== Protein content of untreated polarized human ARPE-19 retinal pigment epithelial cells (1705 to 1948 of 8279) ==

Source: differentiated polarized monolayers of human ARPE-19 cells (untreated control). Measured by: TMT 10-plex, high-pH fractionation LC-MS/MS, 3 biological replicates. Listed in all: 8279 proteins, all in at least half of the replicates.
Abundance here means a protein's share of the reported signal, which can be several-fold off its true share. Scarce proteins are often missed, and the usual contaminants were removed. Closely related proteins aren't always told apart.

KDM3B (Lysine-specific demethylase 3B): 140 ppm; SH3BP4 (SH3 domain-binding protein 4): 140 ppm; TMX1 (Thioredoxin-related transmembrane protein 1): 140 ppm; PRSS12 (Neurotrypsin): 140 ppm; SLFN5 (Schlafen family member 5): 140 ppm; CYRIB (CYFIP-related Rac1 interactor B): 140 ppm; GSR (Glutathione reductase, mitochondrial): 140 ppm; SMARCE1 (SWI/SNF-related matrix-associated actin-dependent regulator of chromatin subfamily E member 1): 140 ppm; DIP2B (Disco-interacting protein 2 homolog B): 140 ppm; DAPK3 (Death-associated protein kinase 3): 140 ppm; AKR7A2 (Aflatoxin B1 aldehyde reductase member 2): 140 ppm; RPL28 (Large ribosomal subunit protein eL28): 140 ppm; SMARCA1 (SWI/SNF-related matrix-associated actin-dependent regulator of chromatin subfamily A member 1): 140 ppm; MYO5B (Unconventional myosin-Vb): 140 ppm; SPTLC1 (Serine palmitoyltransferase 1): 140 ppm; RPS26 (Small ribosomal subunit protein eS26): 140 ppm; GIPC1 (PDZ domain-containing protein GIPC1): 140 ppm; EPB41L1 (Band 4.1-like protein 1): 140 ppm; TFG (Protein TFG): 140 ppm; DIAPH2 (Protein diaphanous homolog 2): 140 ppm; CRNKL1 (Crooked neck-like protein 1): 140 ppm; BIRC6 (Dual E2 ubiquitin-conjugating enzyme/E3 ubiquitin-protein ligase BIRC6): 140 ppm; LRRFIP2 (Leucine-rich repeat flightless-interacting protein 2): 140 ppm.
PARD3 (Partitioning defective 3 homolog): 140 ppm; PSMD14 (26S proteasome non-ATPase regulatory subunit 14): 140 ppm; VPS45 (Vacuolar protein sorting-associated protein 45): 140 ppm; SLC25A5 (ADP/ATP translocase 2): 140 ppm; PPP2R5D (Serine/threonine-protein phosphatase 2A 56 kDa regulatory subunit delta isoform): 140 ppm; CPSF7 (Cleavage and polyadenylation specificity factor subunit 7): 140 ppm; CTBP1 (C-terminal-binding protein 1): 140 ppm; SAR1A (Small COPII coat GTPase SAR1A): 140 ppm; LBR (Delta(14)-sterol reductase LBR): 140 ppm; YTHDF3 (YTH domain-containing family protein 3): 140 ppm; SH3KBP1 (SH3 domain-containing kinase-binding protein 1): 140 ppm; NPC2 (Epididymal secretory protein E1): 140 ppm; TM9SF4 (Transmembrane 9 superfamily member 4): 140 ppm; CORO1B (Coronin-1B): 140 ppm; AFAP1 (Actin filament-associated protein 1): 140 ppm; SLC12A2 (Solute carrier family 12 member 2): 140 ppm; NSDHL (Sterol-4-alpha-carboxylate 3-dehydrogenase, decarboxylating): 140 ppm; PPP6R3 (Serine/threonine-protein phosphatase 6 regulatory subunit 3): 140 ppm; HBS1L (HBS1-like protein): 140 ppm; QSOX1 (Sulfhydryl oxidase 1): 140 ppm; H1-10 (Histone H1.10): 140 ppm; SQOR (Sulfide:quinone oxidoreductase, mitochondrial): 140 ppm; EGLN1 (Egl nine homolog 1): 140 ppm.
SRSF7 (Serine/arginine-rich splicing factor 7): 140 ppm; C2CD5 (C2 domain-containing protein 5): 140 ppm; HSD17B11 (Estradiol 17-beta-dehydrogenase 11): 130 ppm; RAE1 (mRNA export factor RAE1): 130 ppm; TRIP6 (Thyroid receptor-interacting protein 6): 130 ppm; TEX2 (Testis-expressed protein 2): 130 ppm; TUBB2A (Tubulin beta-2A chain): 130 ppm; PAM (Peptidyl-glycine alpha-amidating monooxygenase): 130 ppm; DYNLL1 (Dynein light chain 1, cytoplasmic): 130 ppm; INSR (Insulin receptor): 130 ppm; PTPRF (Receptor-type tyrosine-protein phosphatase F): 130 ppm; NPLOC4 (Nuclear protein localization protein 4 homolog): 130 ppm; ARFGAP3 (ADP-ribosylation factor GTPase-activating protein 3): 130 ppm; CUL4A (Cullin-4A): 130 ppm; IRS2 (Insulin receptor substrate 2): 130 ppm; KIFBP (KIF-binding protein): 130 ppm; CTNNBL1 (Beta-catenin-like protein 1): 130 ppm; TRIP10 (Cdc42-interacting protein 4): 130 ppm; ASAP2 (Arf-GAP with SH3 domain, ANK repeat and PH domain-containing protein 2): 130 ppm; COPS6 (COP9 signalosome complex subunit 6): 130 ppm; IDE (Insulin-degrading enzyme): 130 ppm; TBL1XR1 (F-box-like/WD repeat-containing protein TBL1XR1): 130 ppm; RPS4Y1 (Small ribosomal subunit protein eS4, Y isoform 1): 130 ppm.
DNAJC7 (DnaJ homolog subfamily C member 7): 130 ppm; NPC1 (NPC intracellular cholesterol transporter 1): 130 ppm; VAC14 (Protein VAC14 homolog): 130 ppm; KIAA1033 (WASH complex subunit 7): 130 ppm; DNAJB4 (DnaJ homolog subfamily B member 4): 130 ppm; STUB1 (E3 ubiquitin-protein ligase CHIP): 130 ppm; NUP85 (Nuclear pore complex protein Nup85): 130 ppm; SFXN1 (Sideroflexin-1): 130 ppm; HIP1R (Huntingtin-interacting protein 1-related protein): 130 ppm; FUCA2 (Plasma alpha-L-fucosidase): 130 ppm; PSME2 (Proteasome activator complex subunit 2): 130 ppm; PSMB1 (Proteasome subunit beta type-1): 130 ppm; PPIF (Peptidyl-prolyl cis-trans isomerase F, mitochondrial): 130 ppm; RPS28 (Small ribosomal subunit protein eS28): 130 ppm; RPL31 (Large ribosomal subunit protein eL31): 130 ppm; ACTR1A (Alpha-centractin): 130 ppm; XRN1 (5'-3' exoribonuclease 1): 130 ppm; VPS29 (Vacuolar protein sorting-associated protein 29): 130 ppm; PPP1R10 (Serine/threonine-protein phosphatase 1 regulatory subunit 10): 130 ppm; PSMA2 (Proteasome subunit alpha type-2): 130 ppm; SSR4 (Translocon-associated protein subunit delta): 130 ppm; ZC3H15 (Zinc finger CCCH domain-containing protein 15): 130 ppm; KDM1A (Lysine-specific histone demethylase 1A): 130 ppm.
UBE2M (NEDD8-conjugating enzyme Ubc12): 130 ppm; AIMP2 (Aminoacyl tRNA synthase complex-interacting multifunctional protein 2): 130 ppm; NAGK (N-acetyl-D-glucosamine kinase): 130 ppm; NEK9 (Serine/threonine-protein kinase Nek9): 130 ppm; CTTNBP2NL (CTTNBP2 N-terminal-like protein): 130 ppm; RB1CC1 (RB1-inducible coiled-coil protein 1): 130 ppm; TUBGCP2 (Gamma-tubulin complex component 2): 130 ppm; FMR1 (Fragile X messenger ribonucleoprotein 1): 130 ppm; S100A13 (Protein S100-A13): 130 ppm; CSK (Tyrosine-protein kinase CSK): 130 ppm; BAG2 (BAG family molecular chaperone regulator 2): 130 ppm; GNPAT (Dihydroxyacetone phosphate acyltransferase): 130 ppm; REXO2 (Oligoribonuclease, mitochondrial): 130 ppm; VPS11 (Vacuolar protein sorting-associated protein 11 homolog): 130 ppm; SRSF3 (Serine/arginine-rich splicing factor 3): 130 ppm; EFHD2 (EF-hand domain-containing protein D2): 130 ppm; KHDRBS3 (KH domain-containing, RNA-binding, signal transduction-associated protein 3): 130 ppm; ARHGAP5 (Rho GTPase-activating protein 5): 130 ppm; RABGGTA (Geranylgeranyl transferase type-2 subunit alpha): 130 ppm; MGST1 (Microsomal glutathione S-transferase 1): 130 ppm; EIF3K (Eukaryotic translation initiation factor 3 subunit K): 130 ppm; AKAP13 (A-kinase anchor protein 13): 130 ppm; PIK3R1 (Phosphatidylinositol 3-kinase regulatory subunit alpha): 130 ppm.
RB1 (Retinoblastoma-associated protein): 130 ppm; CYP51A1 (Lanosterol 14-alpha demethylase): 130 ppm; AKT1 (RAC-alpha serine/threonine-protein kinase): 130 ppm; PPIG (Peptidyl-prolyl cis-trans isomerase G): 130 ppm; RAP2B (Ras-related protein Rap-2b): 130 ppm; KIF1B (Kinesin-like protein KIF1B): 130 ppm; CLPX (ATP-dependent clpX-like chaperone, mitochondrial): 130 ppm; NAP1L4 (Nucleosome assembly protein 1-like 4): 130 ppm; SMPD4 (Sphingomyelin phosphodiesterase 4): 130 ppm; PAPOLA (Poly(A) polymerase alpha): 130 ppm; CAB39 (Calcium-binding protein 39): 130 ppm; THOC1 (THO complex subunit 1): 130 ppm; UPF2 (Regulator of nonsense transcripts 2): 130 ppm; ECI2 (Enoyl-CoA delta isomerase 2): 130 ppm; PDLIM4 (PDZ and LIM domain protein 4): 130 ppm; PPP1R21 (Protein phosphatase 1 regulatory subunit 21): 130 ppm; NEK7 (Serine/threonine-protein kinase Nek7): 130 ppm; CHERP (Calcium homeostasis endoplasmic reticulum protein): 130 ppm; UBLCP1 (Ubiquitin-like domain-containing CTD phosphatase 1): 130 ppm; ITGA1 (Integrin alpha-1): 130 ppm; MSI2 (RNA-binding protein Musashi homolog 2): 130 ppm; CYP20A1 (Cytochrome P450 20A1): 130 ppm; SRSF5 (Serine/arginine-rich splicing factor 5): 130 ppm.
EPN1 (Epsin-1): 130 ppm; NUFIP2 (FMR1-interacting protein NUFIP2): 130 ppm; FKBP8 (Peptidyl-prolyl cis-trans isomerase FKBP8): 130 ppm; NECTIN2 (Nectin-2): 130 ppm; GPC1 (Glypican-1): 130 ppm; SMARCAD1 (SWI/SNF-related matrix-associated actin-dependent regulator of chromatin subfamily A containing DEAD/H box 1): 130 ppm; VAV2 (Guanine nucleotide exchange factor VAV2): 130 ppm; MRPS5 (Small ribosomal subunit protein uS5m): 130 ppm; ENSA (Alpha-endosulfine): 130 ppm; PCYT1A (Choline-phosphate cytidylyltransferase A): 130 ppm; PTGFRN (Prostaglandin F2 receptor negative regulator): 130 ppm; XPC (DNA repair protein complementing XP-C cells): 130 ppm; TRMT10C (tRNA methyltransferase 10 homolog C): 130 ppm; SEC61A1 (Protein transport protein Sec61 subunit alpha isoform 1): 130 ppm; OTUD4 (OTU domain-containing protein 4): 130 ppm; EIF1AY (Eukaryotic translation initiation factor 1A, Y-chromosomal): 130 ppm; BRIX1 (Ribosome biogenesis protein BRX1 homolog): 130 ppm; PPT1 (Palmitoyl-protein thioesterase 1): 130 ppm; PLAUR (Urokinase plasminogen activator surface receptor): 130 ppm; FDFT1 (Squalene synthase): 130 ppm; DENND4C (DENN domain-containing protein 4C): 130 ppm; PRKAA1 (5'-AMP-activated protein kinase catalytic subunit alpha-1): 130 ppm; FLRT2 (Leucine-rich repeat transmembrane protein FLRT2): 130 ppm.
RANBP3 (Ran-binding protein 3): 130 ppm; HIP1 (Huntingtin-interacting protein 1): 130 ppm; DPP4 (Dipeptidyl peptidase 4): 130 ppm; COPS5 (COP9 signalosome complex subunit 5): 120 ppm; SPTLC2 (Serine palmitoyltransferase 2): 120 ppm; POLR1A (DNA-directed RNA polymerase I subunit RPA1): 120 ppm; MYCBP2 (E3 ubiquitin-protein ligase MYCBP2): 120 ppm; ACO1 (Cytoplasmic aconitate hydratase): 120 ppm; PDE1C (Dual specificity calcium/calmodulin-dependent 3',5'-cyclic nucleotide phosphodiesterase 1C): 120 ppm; TBCA (Tubulin-specific chaperone A): 120 ppm; ARVCF (Splicing regulator ARVCF): 120 ppm; RPRD1B (Regulation of nuclear pre-mRNA domain-containing protein 1B): 120 ppm; SORT1 (Sortilin): 120 ppm; FKBP5 (Peptidyl-prolyl cis-trans isomerase FKBP5): 120 ppm; LEMD2 (LEM domain-containing protein 2): 120 ppm; EML3 (Echinoderm microtubule associated protein like 3, isoform CRA_e): 120 ppm; APPL1 (DCC-interacting protein 13-alpha): 120 ppm; ITPR2 (Inositol 1,4,5-trisphosphate-gated calcium channel ITPR2): 120 ppm; PLCB3 (1-phosphatidylinositol 4,5-bisphosphate phosphodiesterase beta-3): 120 ppm; FNBP1L (Formin-binding protein 1-like): 120 ppm; SCAMP1 (Secretory carrier-associated membrane protein 1): 120 ppm; CAMSAP2 (Calmodulin-regulated spectrin-associated protein 2): 120 ppm; RPAP3 (RNA polymerase II-associated protein 3): 120 ppm.
YKT6 (Synaptobrevin homolog YKT6): 120 ppm; CD55 (Complement decay-accelerating factor): 120 ppm; RBBP7 (Histone-binding protein RBBP7): 120 ppm; CDK13 (Cyclin-dependent kinase 13): 120 ppm; CTR9 (RNA polymerase-associated protein CTR9 homolog): 120 ppm; ARID5B (AT-rich interactive domain-containing protein 5B): 120 ppm; PUS7 (Pseudouridylate synthase 7 homolog): 120 ppm; CPSF6 (Cleavage and polyadenylation specificity factor subunit 6): 120 ppm; LSM14A (Protein LSM14 homolog A): 120 ppm; DAB2 (Disabled homolog 2): 120 ppm; XPO5 (Exportin-5): 120 ppm; TTC1 (Tetratricopeptide repeat protein 1): 120 ppm; FSCN1 (Fascin): 120 ppm; SLC25A1 (Tricarboxylate transport protein, mitochondrial): 120 ppm; USP15 (Ubiquitin carboxyl-terminal hydrolase 15): 120 ppm; SORBS3 (Vinexin): 120 ppm; PAF1 (RNA polymerase II-associated factor 1 homolog): 120 ppm; LIN7C (Protein lin-7 homolog C): 120 ppm; SCD (Stearoyl-CoA desaturase): 120 ppm; CADM4 (Cell adhesion molecule 4): 120 ppm; LRRC1 (Leucine-rich repeat-containing protein 1): 120 ppm; FTO (Alpha-ketoglutarate-dependent dioxygenase FTO): 120 ppm; MEAK7 (MTOR-associated protein MEAK7): 120 ppm.
AK4 (Adenylate kinase 4, mitochondrial): 120 ppm; PHIP (PH-interacting protein): 120 ppm; SEC24B (Protein transport protein Sec24B): 120 ppm; F11R (Junctional adhesion molecule A): 120 ppm; MAP2K2 (Dual specificity mitogen-activated protein kinase kinase 2): 120 ppm; MCFD2 (Multiple coagulation factor deficiency protein 2): 120 ppm; NOL11 (Nucleolar protein 11): 120 ppm; WBP11 (WW domain-binding protein 11): 120 ppm; PARN (Poly(A)-specific ribonuclease PARN): 120 ppm; ACBD3 (Golgi resident protein GCP60): 120 ppm; RAB11FIP1 (Rab11 family-interacting protein 1): 120 ppm; UBE3A (Ubiquitin-protein ligase E3A): 120 ppm; IST1 (IST1 homolog): 120 ppm; EDF1 (Endothelial differentiation-related factor 1): 120 ppm; SLC25A11 (Mitochondrial 2-oxoglutarate/malate carrier protein): 120 ppm; ATXN10 (Ataxin-10): 120 ppm; PTPN14 (Tyrosine-protein phosphatase non-receptor type 14): 120 ppm; RPRD2 (Regulation of nuclear pre-mRNA domain-containing protein 2): 120 ppm; PRCP (Lysosomal Pro-X carboxypeptidase): 120 ppm; NUCKS1 (Nuclear ubiquitous casein and cyclin-dependent kinase substrate 1): 120 ppm; ZMYND8 (MYND-type zinc finger-containing chromatin reader ZMYND8): 120 ppm; FAF2 (FAS-associated factor 2): 120 ppm; HIBCH (3-hydroxyisobutyryl-CoA hydrolase, mitochondrial): 120 ppm.
CLCC1 (Chloride channel CLIC-like protein 1): 120 ppm; NUP62 (Nuclear pore glycoprotein p62): 120 ppm; P3H4 (Endoplasmic reticulum protein SC65): 120 ppm; CCDC6 (Coiled-coil domain-containing protein 6): 120 ppm; MYO10 (Unconventional myosin-X): 120 ppm; MPHOSPH10 (U3 small nucleolar ribonucleoprotein protein MPP10): 120 ppm; FAM114A2 (Protein FAM114A2): 120 ppm; ENDOD1 (Endonuclease domain-containing 1 protein): 120 ppm; ZC3H7A (Zinc finger CCCH domain-containing protein 7A): 120 ppm; GTF3C4 (General transcription factor 3C polypeptide 4): 120 ppm; ADK (Adenosine kinase): 120 ppm; ADD3 (Gamma-adducin): 120 ppm; OXCT1 (Succinyl-CoA:3-ketoacid coenzyme A transferase 1, mitochondrial): 120 ppm; KIRREL1 (Kin of IRRE-like protein 1): 120 ppm.